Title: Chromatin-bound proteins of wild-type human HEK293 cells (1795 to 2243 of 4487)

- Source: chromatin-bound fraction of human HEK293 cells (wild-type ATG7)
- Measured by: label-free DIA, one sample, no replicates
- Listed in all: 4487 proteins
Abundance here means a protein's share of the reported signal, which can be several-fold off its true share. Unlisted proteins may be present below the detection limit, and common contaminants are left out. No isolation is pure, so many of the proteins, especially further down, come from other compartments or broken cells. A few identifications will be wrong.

MRPL11: 31 ppm, known location: mitochondrion; MBIP: 31 ppm, known location: nucleus and cytoplasm; DNMT3B: 31 ppm, known location: nucleus; CCDC59: 31 ppm, known location: nucleus; TENT4B: 31 ppm, known location: nucleus and nucleolus; USP11: 31 ppm, known location: nucleus and cytoplasm; NFIB: 31 ppm, known location: nucleus; CLPB: 31 ppm, known location: mitochondrion; BAZ2B: 31 ppm, known location: nucleus; POLB: 31 ppm, known location: nucleus and cytoplasm; OBSL1: 31 ppm, known location: cytoplasm and cytoskeleton; NR2F6: 30 ppm, known location: nucleus; ARHGEF2: 30 ppm, known location: cytoplasm and cytoskeleton; CSDE1: 30 ppm, known location: cytoplasm and stress granule; DDB2: 30 ppm, known location: nucleus and chromosome; EPHA2: 30 ppm, known location: cell membrane and cell projection; SLC25A24: 30 ppm, known location: mitochondrion; TET1: 30 ppm, known location: nucleus and chromosome; ZNF142: 30 ppm, known location: nucleus; RBM33: 30 ppm, known location: nucleus and cytoplasm; USF2: 30 ppm, known location: nucleus; DROSHA: 30 ppm, known location: nucleus and nucleolus; CAND1: 30 ppm, known location: cytoplasm and nucleus; PHF21A: 30 ppm, known location: nucleus; GPC1: 30 ppm, known location: cell membrane and endosome; NR2C2: 30 ppm, known location: nucleus; SPIN1: 30 ppm, known location: nucleus and nucleolus.
CDC6: 30 ppm, known location: nucleus and cytoplasm; ING5: 30 ppm, known location: nucleus and chromosome; POLR3D: 30 ppm, known location: nucleus; PARP2: 30 ppm, known location: nucleus and chromosome; ERCC4: 30 ppm, known location: nucleus and chromosome; PALM2AKAP2: 30 ppm, known location: apical cell membrane; ATF7IP: 30 ppm, known location: nucleus; POLD3: 29 ppm, known location: cytoplasm and nucleus; DLX6: 29 ppm, known location: nucleus; RCOR2: 29 ppm, known location: nucleus; CENPS: 29 ppm, known location: nucleus and chromosome; CASZ1: 29 ppm, known location: nucleus; HS2ST1: 29 ppm, known location: Golgi; ETF1: 29 ppm, known location: cytoplasm; INTS6L: 29 ppm; GPC6: 29 ppm, known location: cell membrane and secreted; CCNB1: 29 ppm, known location: cytoplasm and nucleus; MPP7: 29 ppm, known location: membrane and lateral cell membrane; SLC3A2: 29 ppm, known location: apical cell membrane and cell membrane; MORC4: 29 ppm, known location: nucleus; PIAS1: 29 ppm, known location: nucleus and pml body; SEC62: 29 ppm, known location: endoplasmic reticulum; ZNF280C: 29 ppm, known location: nucleus; ATXN2L: 29 ppm, known location: membrane and cytoplasm; MLLT3: 29 ppm, known location: nucleus and chromosome; SAP30: 29 ppm, known location: nucleus; LEF1: 29 ppm, known location: nucleus.
RHOT2: 29 ppm, known location: mitochondrion; VAPB: 29 ppm, known location: endoplasmic reticulum; NDUFA8: 29 ppm, known location: mitochondrion; ARPC1B: 29 ppm, known location: cytoplasm and cytoskeleton; PIBF1: 29 ppm, known location: cytoplasm and cytoskeleton; GADD45GIP1: 29 ppm, known location: mitochondrion and nucleus; CDK8: 29 ppm, known location: nucleus; PNPT1: 29 ppm, known location: cytoplasm and mitochondrion; JMJD1C: 28 ppm, known location: nucleus; CENPP: 28 ppm, known location: nucleus and chromosome; FIBP: 28 ppm, known location: nucleus and endomembrane system; NSUN4: 28 ppm, known location: mitochondrion; MBD4: 28 ppm, known location: nucleus; PTPN13: 28 ppm, known location: cytoplasm and cytoskeleton; ZNF384: 28 ppm, known location: nucleus; PUM1: 28 ppm, known location: cytoplasm and p-body; LIN54: 28 ppm, known location: nucleus; NCAPH: 28 ppm, known location: nucleus and cytoplasm; CCNT1: 28 ppm, known location: nucleus; COX15: 28 ppm, known location: mitochondrion; TRIM25: 28 ppm, known location: cytoplasm and stress granule; PTGES3: 28 ppm, known location: cytoplasm; PAX6: 28 ppm, known location: nucleus; PRPF18: 28 ppm, known location: nucleus; IQGAP2: 28 ppm; MYBL2: 28 ppm, known location: nucleus; NELFB: 28 ppm, known location: nucleus.
TAF8: 28 ppm, known location: nucleus and cytoplasm; TMCO1: 28 ppm, known location: endoplasmic reticulum and Golgi; BRMS1L: 28 ppm, known location: nucleus; COPS2: 28 ppm, known location: cytoplasm and nucleus; TERF1: 28 ppm, known location: nucleus and cytoplasm; ZMPSTE24: 28 ppm, known location: endoplasmic reticulum and nucleus; ARPC5: 28 ppm, known location: cytoplasm and cytoskeleton; RFX5: 28 ppm, known location: nucleus; SSX2IP: 27 ppm, known location: cell junction and adherens junction; NEPRO: 27 ppm, known location: nucleus and nucleolus; MED20: 27 ppm, known location: nucleus; MRPL3: 27 ppm, known location: mitochondrion; PHF12: 27 ppm, known location: nucleus; TAF5L: 27 ppm, known location: nucleus; CENPE: 27 ppm, known location: chromosome and centromere; RFTN1: 27 ppm, known location: cell membrane and cytoplasm; PSMC5: 27 ppm, known location: cytoplasm and nucleus; ZBTB39: 27 ppm, known location: nucleus; P3H1: 27 ppm, known location: endoplasmic reticulum and secreted; GCSH: 27 ppm, known location: mitochondrion; SLC25A12: 27 ppm, known location: mitochondrion; HMG20B: 27 ppm, known location: nucleus and chromosome; FAM50A: 27 ppm, known location: nucleus; SP3: 27 ppm, known location: nucleus and pml body; YY1: 27 ppm, known location: nucleus; LAMB1: 27 ppm, known location: secreted and extracellular space; ABCE1: 27 ppm, known location: cytoplasm and mitochondrion.
NSMCE1: 27 ppm, known location: nucleus and chromosome; MDH2: 27 ppm, known location: mitochondrion; NDUFS5: 27 ppm, known location: mitochondrion; TAOK1: 27 ppm, known location: cytoplasm; RALA: 27 ppm, known location: cell membrane and cleavage furrow; MSL1: 27 ppm, known location: nucleus and nucleoplasm; ZSCAN25: 27 ppm, known location: nucleus; ODF2: 27 ppm, known location: cytoplasm and cytoskeleton; CD109: 27 ppm, known location: cell membrane; FBXW11: 27 ppm, known location: cytoplasm and nucleus; DHX34: 27 ppm; ZFX: 27 ppm, known location: nucleus; LAMC1: 27 ppm, known location: secreted and extracellular space; RSBN1: 26 ppm, known location: nucleus; TAF9: 26 ppm, known location: nucleus; CHCHD2: 26 ppm, known location: nucleus and mitochondrion; CENPH: 26 ppm, known location: nucleus and chromosome; BRPF1: 26 ppm, known location: nucleus and chromosome; NKAPD1: 26 ppm; EMC6: 26 ppm, known location: endoplasmic reticulum; FLII: 26 ppm, known location: nucleus and cytoplasm; REV3L: 26 ppm, known location: nucleus; ADARB1: 26 ppm, known location: nucleus and nucleolus; DAPK3: 26 ppm, known location: nucleus and pml body; STAU2: 26 ppm, known location: cytoplasm and nucleus; KDM3A: 26 ppm, known location: cytoplasm and nucleus; USP9X: 26 ppm, known location: cytoplasm and cytosol.
NCLN: 26 ppm, known location: endoplasmic reticulum; CWF19L2: 26 ppm; LETM1: 26 ppm, known location: mitochondrion; MRPL38: 26 ppm, known location: mitochondrion; DHX40: 26 ppm; LIMCH1: 26 ppm, known location: cytoplasm and cytoskeleton; STOML2: 26 ppm, known location: cell membrane and mitochondrion; CHD6: 26 ppm, known location: nucleus and nucleoplasm; MEPCE: 26 ppm, known location: nucleus; BRCC3: 26 ppm, known location: nucleus and cytoplasm; NTPCR: 26 ppm; MIER1: 26 ppm, known location: nucleus and cytoplasm; KIAA1549L: 26 ppm, known location: membrane; SCAI: 26 ppm, known location: membrane and nucleus; KAT14: 26 ppm, known location: nucleus and cytoplasm; MAGT1: 26 ppm, known location: cell membrane and endoplasmic reticulum; KDM5C: 25 ppm, known location: nucleus; EXD2: 25 ppm, known location: mitochondrion and nucleus; BAP1: 25 ppm, known location: cytoplasm and nucleus; NCAPD3: 25 ppm, known location: nucleus; ANAPC13: 25 ppm, known location: nucleus; MAD2L2: 25 ppm, known location: nucleus and cytoplasm; UIMC1: 25 ppm, known location: nucleus; NUFIP1: 25 ppm, known location: nucleus; SUV39H1: 25 ppm, known location: nucleus and nucleoplasm; GTF2B: 25 ppm, known location: nucleus and chromosome; CROCC: 25 ppm, known location: cytoplasm and cytoskeleton.
PDHA1: 25 ppm, known location: mitochondrion; ZNHIT6: 25 ppm; POLR3F: 25 ppm, known location: nucleus; PSMC2: 25 ppm, known location: cytoplasm; IQGAP3: 25 ppm; POLR2D: 25 ppm, known location: nucleus; DSTN: 25 ppm; FCF1: 25 ppm, known location: nucleus and nucleolus; ESCO2: 25 ppm, known location: nucleus and chromosome; POP4: 25 ppm, known location: nucleus and nucleolus; LSR: 25 ppm, known location: cell membrane and cell junction; FTSJ1: 24 ppm, known location: cytoplasm and nucleus; ZNF646: 24 ppm, known location: nucleus; EIF3K: 24 ppm, known location: nucleus and cytoplasm; MICU2: 24 ppm, known location: mitochondrion; ZNF280B: 24 ppm, known location: nucleus; KLC2: 24 ppm, known location: cytoplasm and cytoskeleton; PLEKHG3: 24 ppm, known location: cytoplasm and cytoskeleton; RAB5C: 24 ppm, known location: cell membrane and early endosome membrane; CDCA7: 24 ppm, known location: nucleus and cytoplasm; TXN: 24 ppm, known location: nucleus and cytoplasm; PDCD7: 24 ppm, known location: nucleus; SIPA1L2: 24 ppm; CCDC137: 24 ppm, known location: chromosome; GIPC1: 24 ppm, known location: cytoplasm and membrane; DNM2: 24 ppm, known location: cytoplasm and cytoskeleton; LMAN2: 24 ppm, known location: endoplasmic reticulum and Golgi.
GNAI3: 24 ppm, known location: cytoplasm and cell membrane; GTF2H3: 24 ppm, known location: nucleus; HSF2: 24 ppm, known location: cytoplasm and nucleus; CDK5RAP2: 24 ppm, known location: cytoplasm and cytoskeleton; CXADR: 24 ppm, known location: cell membrane and basolateral cell membrane; CSNK1G3: 24 ppm, known location: cytoplasm; DARS2: 24 ppm, known location: mitochondrion; CCDC138: 24 ppm; BDP1: 24 ppm, known location: nucleus; FBRS: 24 ppm; ACTR5: 24 ppm, known location: nucleus and cytoplasm; POLR3C: 24 ppm, known location: nucleus; LZTS2: 24 ppm, known location: cytoplasm and cytoskeleton; FOXK1: 24 ppm, known location: nucleus and cytoplasm; HSD17B10: 24 ppm, known location: mitochondrion; IDE: 23 ppm, known location: cytoplasm and cytosol; PRKRA: 23 ppm, known location: cytoplasm and perinuclear region; EMC3: 23 ppm, known location: endoplasmic reticulum; AP3S1: 23 ppm, known location: Golgi and cytoplasmic vesicle membrane; UTP11: 23 ppm, known location: nucleus and nucleolus; POT1: 23 ppm, known location: nucleus and chromosome; ZNF8: 23 ppm, known location: nucleus; RAB6A: 23 ppm, known location: Golgi and cytoplasmic vesicle; ABCC4: 23 ppm, known location: basolateral cell membrane and apical cell membrane; USP3: 23 ppm, known location: nucleus and cytoplasm; NEDD1: 23 ppm, known location: cytoplasm and cytoskeleton; SREK1: 23 ppm, known location: nucleus.
CAMK2D: 23 ppm, known location: cell membrane and sarcolemma; FAM120A: 23 ppm, known location: cytoplasm and cell membrane; WDR48: 23 ppm, known location: nucleus and cytoplasm; RYBP: 23 ppm, known location: nucleus and cytoplasm; WRN: 23 ppm, known location: nucleus and nucleolus; MRPL40: 23 ppm, known location: mitochondrion; ZBTB7A: 23 ppm, known location: nucleus; VANGL1: 23 ppm, known location: cell membrane; MRPS27: 23 ppm, known location: cytoplasm and mitochondrion; UBA1: 23 ppm, known location: cytoplasm and mitochondrion; SFMBT2: 23 ppm, known location: nucleus; ZHX3: 23 ppm, known location: nucleus; ATAD3B: 23 ppm, known location: mitochondrion; TFB1M: 23 ppm, known location: mitochondrion; COA3: 23 ppm, known location: mitochondrion; TAF15: 23 ppm, known location: nucleus and cytoplasm; WRNIP1: 23 ppm, known location: nucleus and cytoplasm; ATP5ME: 23 ppm, known location: mitochondrion; CNTROB: 23 ppm, known location: cytoplasm and cytoskeleton; ACOT8: 23 ppm, known location: peroxisome; CUL2: 23 ppm, known location: nucleus; LONP2: 23 ppm, known location: peroxisome; TAF11: 23 ppm, known location: nucleus; INTS12: 23 ppm, known location: nucleus; TCAF1: 23 ppm, known location: cell membrane; CCDC77: 22 ppm; PDIA3: 22 ppm, known location: endoplasmic reticulum and melanosome.
PBX2: 22 ppm, known location: nucleus; MED27: 22 ppm, known location: nucleus; NFXL1: 22 ppm, known location: membrane; ZNF652: 22 ppm, known location: nucleus; ARF4: 22 ppm, known location: Golgi and membrane; CDK7: 22 ppm, known location: nucleus and cytoplasm; NDUFA11: 22 ppm, known location: mitochondrion; HBS1L: 22 ppm, known location: cytoplasm; OFD1: 22 ppm, known location: cytoplasm and cytoskeleton; PEAK1: 22 ppm, known location: cytoplasm and cytoskeleton; SMAD4: 22 ppm, known location: cytoplasm and nucleus; DHRS7B: 22 ppm, known location: endoplasmic reticulum; GINS4: 22 ppm, known location: nucleus and chromosome; BABAM1: 22 ppm, known location: cytoplasm and nucleus; PRDX2: 22 ppm, known location: cytoplasm; SLC4A1AP: 22 ppm, known location: nucleus and cytoplasm; NEDD8: 22 ppm, known location: nucleus; DICER1: 22 ppm, known location: cytoplasm and perinuclear region; TNRC18: 22 ppm; GTSE1: 22 ppm, known location: cytoplasm and cytoskeleton; CEP55: 22 ppm, known location: cytoplasm and cytoskeleton; CEP43: 22 ppm, known location: cytoplasm and cytoskeleton; MIS12: 22 ppm, known location: chromosome and centromere; LGALS3BP: 22 ppm, known location: secreted and extracellular space; ABLIM1: 22 ppm, known location: cytoplasm and cytoskeleton; TUBB4B: 22 ppm, known location: cytoplasm and cytoskeleton; EEPD1: 22 ppm.
ERI1: 22 ppm, known location: cytoplasm and nucleus; MRPL46: 22 ppm, known location: mitochondrion; HOMEZ: 22 ppm, known location: nucleus; TCEA1: 22 ppm, known location: nucleus; RP9: 22 ppm, known location: nucleus; PIK3C2A: 22 ppm, known location: cell membrane and cytoplasmic vesicle; ANLN: 22 ppm, known location: nucleus and cytoplasm; ESCO1: 22 ppm, known location: nucleus and chromosome; ZSWIM8: 22 ppm, known location: cytoplasm and cytosol; SPIN2A: 22 ppm, known location: nucleus; SPIN2B: 22 ppm, known location: nucleus; PAFAH1B1: 22 ppm, known location: cytoplasm and cytoskeleton; MRFAP1: 22 ppm, known location: nucleus and cytoplasm; TTC7B: 22 ppm, known location: cytoplasm and cytosol; AHDC1: 22 ppm, known location: nucleus and chromosome; E2F6: 22 ppm, known location: nucleus; TUBGCP2: 22 ppm, known location: cytoplasm and cytoskeleton; CDYL: 22 ppm, known location: nucleus and chromosome; DDRGK1: 21 ppm, known location: endoplasmic reticulum; HSD17B4: 21 ppm, known location: peroxisome; PARD3: 21 ppm, known location: cytoplasm and endomembrane system; CCNC: 21 ppm, known location: nucleus; PSMC1: 21 ppm, known location: cytoplasm and nucleus; AFG2A: 21 ppm, known location: cytoplasm and mitochondrion; ANKRD13A: 21 ppm, known location: cell membrane and late endosome; SALL1: 21 ppm, known location: nucleus; TPGS1: 21 ppm, known location: cytoplasm and cytoskeleton.
HSPA6: 21 ppm; UBE2A: 21 ppm, known location: late endosome and lysosome; TMED10: 21 ppm, known location: endoplasmic reticulum and Golgi; COPS4: 21 ppm, known location: cytoplasm and nucleus; ANKRD26: 21 ppm; DNTTIP1: 21 ppm, known location: nucleus; PAX9: 21 ppm, known location: nucleus; REXO1: 21 ppm, known location: nucleus; DRAP1: 21 ppm, known location: nucleus; TMEM237: 21 ppm, known location: membrane and cell projection; PRKRIP1: 21 ppm, known location: nucleus and nucleolus; MRPL58: 21 ppm, known location: mitochondrion; EMC8: 21 ppm, known location: endoplasmic reticulum; RAB14: 21 ppm, known location: recycling endosome and early endosome membrane; SUPT3H: 21 ppm, known location: nucleus; PUM2: 21 ppm, known location: cytoplasm and cytoplasmic granule; UQCRB: 21 ppm, known location: mitochondrion; MIS18A: 21 ppm, known location: nucleus and chromosome; PSMD2: 21 ppm; NSRP1: 21 ppm, known location: nucleus; MRPL44: 21 ppm, known location: mitochondrion; EIF2B4: 21 ppm, known location: cytoplasm and cytosol; MRPS25: 21 ppm, known location: mitochondrion; WRAP73: 21 ppm, known location: cytoplasm and cytoskeleton; JARID2: 21 ppm, known location: nucleus; SENP7: 21 ppm, known location: cytoplasm; CDKN2AIP: 21 ppm, known location: nucleus and nucleoplasm.
TIMM8B: 21 ppm, known location: mitochondrion; MRPL19: 21 ppm, known location: mitochondrion; AGRN: 21 ppm, known location: secreted and extracellular space; NMD3: 21 ppm, known location: cytoplasm and nucleus; ZFP64: 20 ppm, known location: nucleus; PRR14: 20 ppm, known location: chromosome and nucleus; PAPOLG: 20 ppm, known location: nucleus; DNAJC8: 20 ppm, known location: nucleus; MRPS17: 20 ppm, known location: mitochondrion; TAF10: 20 ppm, known location: nucleus; EIF5A: 20 ppm, known location: cytoplasm and nucleus; EIF5AL1: 20 ppm, known location: cytoplasm and nucleus; ZNF24: 20 ppm, known location: nucleus; MSI1: 20 ppm, known location: cytoplasm and nucleus; FANCL: 20 ppm, known location: cytoplasm and nucleus; UFD1: 20 ppm, known location: nucleus and cytoplasm; ISL2: 20 ppm, known location: nucleus; DNAJB1: 20 ppm, known location: cytoplasm and nucleus; NDUFS4: 20 ppm, known location: mitochondrion; CTNNAL1: 20 ppm, known location: cytoplasm and cytoskeleton; ERI3: 20 ppm; UTP23: 20 ppm, known location: nucleus and nucleolus; PSRC1: 20 ppm, known location: cytoplasm and cytoskeleton; MYADM: 20 ppm, known location: membrane; LRRC8A: 20 ppm, known location: cell membrane and lysosome; ZBTB9: 20 ppm, known location: nucleus; BEND7: 20 ppm.
MED22: 20 ppm, known location: nucleus; SLC25A1: 20 ppm, known location: mitochondrion; CENPL: 20 ppm, known location: nucleus and chromosome; DPY19L1: 20 ppm, known location: endoplasmic reticulum; CCT6B: 20 ppm, known location: cytoplasm; DDX19B: 20 ppm, known location: cytoplasm and nucleus; ELOA: 20 ppm, known location: nucleus; ZCCHC17: 20 ppm, known location: nucleus and nucleolus; MRPL39: 20 ppm, known location: mitochondrion; GTPBP2: 20 ppm; PDHB: 20 ppm, known location: mitochondrion; ZC3H8: 20 ppm, known location: nucleus; PRKACA: 20 ppm, known location: cytoplasm and cell membrane; HIP1: 20 ppm, known location: cytoplasm and nucleus; PALM: 20 ppm, known location: cell membrane and cell projection; ZNF91: 20 ppm, known location: nucleus; PLEKHA7: 19 ppm, known location: cell junction and adherens junction; HDAC3: 19 ppm, known location: nucleus and chromosome; EIF4E: 19 ppm, known location: cytoplasm and p-body; MTNAP1: 19 ppm, known location: mitochondrion; TRMT6: 19 ppm, known location: nucleus; P4HB: 19 ppm, known location: endoplasmic reticulum and melanosome; MTCH2: 19 ppm, known location: mitochondrion; ST13: 19 ppm, known location: cytoplasm; ZNF451: 19 ppm, known location: nucleus and pml body; SLC25A10: 19 ppm, known location: mitochondrion; TMOD1: 19 ppm, known location: cytoplasm and cytoskeleton.
TXLNG: 19 ppm, known location: nucleus and cytoplasm; PDE8A: 19 ppm; PDCD6IP: 19 ppm, known location: cytoplasm and cytosol; COLGALT1: 19 ppm, known location: endoplasmic reticulum; MAD2L1BP: 19 ppm, known location: nucleus and cytoplasm; RBM47: 19 ppm, known location: nucleus and cytoplasm; SIMC1: 19 ppm, known location: nucleus and pml body; MRPL37: 19 ppm, known location: mitochondrion; PTRH2: 19 ppm, known location: mitochondrion; SMG6: 19 ppm, known location: nucleus and nucleolus; PAG1: 19 ppm, known location: cell membrane; CEP135: 19 ppm, known location: cytoplasm and cytoskeleton; CNTN1: 19 ppm, known location: cell membrane; NCOR2: 19 ppm, known location: nucleus; S100A13: 19 ppm, known location: cytoplasm and secreted; PSMD3: 19 ppm; PCDH7: 19 ppm, known location: cell membrane; NRDE2: 19 ppm, known location: nucleus and nucleolus; ZNF483: 19 ppm, known location: nucleus; ZNF706: 19 ppm, known location: cytoplasm and nucleus; CALU: 19 ppm, known location: endoplasmic reticulum and Golgi; TMX2: 19 ppm, known location: endoplasmic reticulum and mitochondrion; COPB2: 19 ppm, known location: cytoplasm and cytosol; FKBP10: 19 ppm, known location: endoplasmic reticulum; DLAT: 19 ppm, known location: mitochondrion; ZBTB44: 19 ppm, known location: nucleus; EMC4: 18 ppm, known location: endoplasmic reticulum.
CNNM3: 18 ppm, known location: cell membrane; SLC27A4: 18 ppm, known location: endoplasmic reticulum; MELTF: 18 ppm, known location: cell membrane; MRPL24: 18 ppm, known location: mitochondrion; ING2: 18 ppm, known location: nucleus; ALG8: 18 ppm, known location: endoplasmic reticulum; MTBP: 18 ppm; MRPL47: 18 ppm, known location: mitochondrion; GPALPP1: 18 ppm; SEC61B: 18 ppm, known location: endoplasmic reticulum; HPF1: 18 ppm, known location: chromosome and nucleus; SOAT1: 18 ppm, known location: endoplasmic reticulum; ANXA11: 18 ppm, known location: cytoplasm and melanosome; MLLT10: 18 ppm, known location: nucleus; CCDC9: 18 ppm; SHOC2: 18 ppm, known location: cytoplasm and nucleus; DAAM1: 18 ppm, known location: cytoplasm and cytoskeleton; GMPS: 18 ppm, known location: cytoplasm and cytosol; TFRC: 18 ppm, known location: cell membrane and melanosome; ASPM: 18 ppm, known location: cytoplasm and cytoskeleton; LMAN1: 18 ppm, known location: endoplasmic reticulum and Golgi; S100A10: 18 ppm; SETD5: 18 ppm, known location: nucleus and chromosome; CEP128: 18 ppm, known location: cytoplasm and cytoskeleton; PRPS2: 18 ppm; PTPN1: 18 ppm, known location: endoplasmic reticulum; ALDOA: 18 ppm, known location: cytoplasm and myofibril.
HERC2: 18 ppm, known location: cytoplasm and cytoskeleton; PEX14: 18 ppm, known location: peroxisome; CDK2: 18 ppm, known location: cytoplasm and cytoskeleton; PQBP1: 18 ppm, known location: nucleus and cytoplasmic granule; GPR89A: 18 ppm, known location: Golgi; GPR89B: 18 ppm, known location: Golgi; TUBA4B: 18 ppm, known location: cytoplasm and cytoskeleton; CUL7: 18 ppm, known location: cytoplasm and cytoskeleton; PSMB2: 18 ppm, known location: cytoplasm and nucleus; CLK2: 18 ppm, known location: nucleus; FKBP8: 18 ppm, known location: mitochondrion; CALD1: 17 ppm, known location: cytoplasm and cytoskeleton; MUS81: 17 ppm, known location: nucleus and nucleolus; EPN1: 17 ppm, known location: cytoplasm and cell membrane; TPP2: 17 ppm, known location: cytoplasm and nucleus; KANSL2: 17 ppm, known location: nucleus and mitochondrion; OCRL: 17 ppm, known location: cytoplasmic vesicle and phagosome membrane.